Proteome changes in human HEK293T cells after 6 hours of MLN4924 versus DMSO

MLN4924 is a small-molecule inhibitor of the NEDD8-activating enzyme, which activates the ubiquitin-like protein NEDD8 for attachment to cullins. Cullin-RING ubiquitin ligases are the largest family of E3 ligases and need this neddylation to work. Human HEK293T cells were treated with 2 µM MLN4924 for 6 hours and compared with cells given the DMSO vehicle for 24 hours.

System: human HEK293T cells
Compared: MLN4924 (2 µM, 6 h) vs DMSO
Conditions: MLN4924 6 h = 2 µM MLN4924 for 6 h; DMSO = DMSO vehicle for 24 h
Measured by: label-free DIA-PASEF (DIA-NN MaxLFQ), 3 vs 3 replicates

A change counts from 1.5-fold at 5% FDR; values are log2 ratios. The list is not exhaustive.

Of 7814 proteins compared, 82 were higher and 1 lower in “MLN4924 6 h” than in “DMSO”.

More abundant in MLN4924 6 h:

| gene name | log2 fold change | replicates agreeing |
| --- | --- | --- |
| CCND2 | +2.8 | 3/3 |
| CDT1 | +2.6 | 3/3 |
| CCNF | +2.4 | 3/3 |
| TRPC4AP | +2.4 | 3/3 |
| CDC25A | +2.2 | 3/3 |
| TRIB3 | +2.0 | 3/3 |
| RNF187 | +2.0 | 3/3 |
| PRAME | +1.9 | 3/3 |
| CDC25B | +1.8 | 3/3 |
| TRIM44 | +1.8 | 3/3 |
| FEM1A | +1.8 | 3/3 |
| MORF4L2 | +1.7 | 3/3 |
| DCAF15 | +1.6 | 3/3 |
| PNMA1 | +1.5 | 3/3 |
| TSPYL2 | +1.4 | 3/3 |
| ZSWIM6 | +1.4 | 3/3 |
| MORF4L1 | +1.4 | 3/3 |
| TSPYL1 | +1.4 | 3/3 |
| PMM1 | +1.4 | 3/3 |
| WEE1 | +1.4 | 3/3 |
| RBBP8 | +1.3 | 3/3 |
| EFHD1 | +1.3 | 3/3 |
| PCMTD2 | +1.3 | 3/3 |
| IREB2 | +1.3 | 3/3 |
| KCTD20 | +1.2 | 3/3 |
| SPOP | +1.2 | 3/3 |
| NUSAP1 | +1.2 | 3/3 |
| ASB3 | +1.2 | 3/3 |
| KLHL15 | +1.2 | 3/3 |
| BTBD1 | +1.2 | 3/3 |
| HMOX1 | +1.2 | 3/3 |
| ZCCHC12 | +1.2 | 3/3 |
| PARP4 | +1.2 | 3/3 |
| RAB40C | +1.1 | 3/3 |
| USP11 | +1.0 | 3/3 |
| TDG | +1.0 | 3/3 |
| ORC6 | +1.0 | 3/3 |
| MYC | +1.0 | 3/3 |
| ORC1 | +1.0 | 3/3 |
| CDC20 | +1.0 | 3/3 |
| KCTD3 | +1.0 | 3/3 |
| ZXDC | +1.0 | 3/3 |
| GGNBP2 | +1.0 | 3/3 |
| KLHDC2 | +0.9 | 3/3 |
| BORA | +0.9 | 3/3 |
| KDM7A | +0.9 | 3/3 |
| CTNNB1 | +0.9 | 3/3 |
| JUP | +0.9 | 3/3 |
| FBXO38 | +0.8 | 3/3 |
| LRRC41 | +0.8 | 3/3 |
| KLHL12 | +0.8 | 3/3 |
| FEM1B | +0.7 | 3/3 |
| PBX2 | +0.7 | 3/3 |
| TUT1 | +0.7 | 3/3 |
| FBXO28 | +0.7 | 3/3 |
| SHCBP1 | +0.7 | 3/3 |
| CAPN7 | +0.7 | 3/3 |
| IFT22 | +0.6 | 3/3 |

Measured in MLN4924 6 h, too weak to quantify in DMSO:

| gene | replicates detected |
| --- | --- |
| HIF1A | 3/3 |
| RIMS3 | 3/3 |
| CYTH3 | 3/3 |
| TRIB1 | 3/3 |
| WSB1 | 3/3 |
| HSBP1 | 3/3 |
| PHTF2 | 3/3 |
| RASSF3 | 3/3 |
| BTBD6 | 3/3 |
| DEDD | 3/3 |
| KCTD2 | 3/3 |
| CCND3 | 3/3 |
| STK40 | 3/3 |
| PPARGC1B | 3/3 |
| NFE2L2 | 3/3 |
| ZNF407 | 3/3 |
| OSGIN1 | 3/3 |
| SPOPL | 3/3 |
| RHOBTB2 | 3/3 |
| AXIN2 | 3/3 |
| ZNF562 | 3/3 |
| WWC1 | 3/3 |
| BHLHE40 | 3/3 |
| SIAH1 | 3/3 |

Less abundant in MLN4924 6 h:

| gene | log2 fold change | replicates agreeing |
| --- | --- | --- |
| NEDD8 | -1.2 | 3/3 |

Nearly all changes are increases, as expected when a major degradation route is shut off. Established cullin-RING substrates accumulate, including CDT1, CDC25A, CDC25B, cyclins D2, D3 and F, WEE1 and HIF1A. Several substrate-recognition subunits such as DCAF15, SPOP, KLHL15, FEM1A and WSB1 also rise, which fits their known self-ubiquitination within active ligases. The control cells spent 24 hours in vehicle, so they are not time-matched to the 6-hour treatment.